# Bordetella pertussis BP1251, Putative toxin OS [Q7VYQ9]

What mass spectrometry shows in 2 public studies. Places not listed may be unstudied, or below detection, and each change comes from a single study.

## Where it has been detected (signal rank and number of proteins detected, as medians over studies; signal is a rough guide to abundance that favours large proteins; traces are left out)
• cultured cells — #1000 of 1900 (2 studies, 610 to 1500)

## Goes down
• JN1 rplN 5'-UTR mutant vs wild type, in Bordetella pertussis Tohama I bacterial cells grown in Stainer-Scholte medium: 8.3-fold (n=3)
• JN1 rplN 5'-UTR mutant vs wild type, in TCA-precipitated culture supernatant of Bordetella pertussis Tohama I grown in Stainer-Scholte medium: 1.7-fold (n=3)
• 50 mM MgSO4 modulating conditions vs non-modulating conditions, in wild type, in Bordetella pertussis Tohama I cells grown in Stainer-Scholte medium: 11-fold (n=5)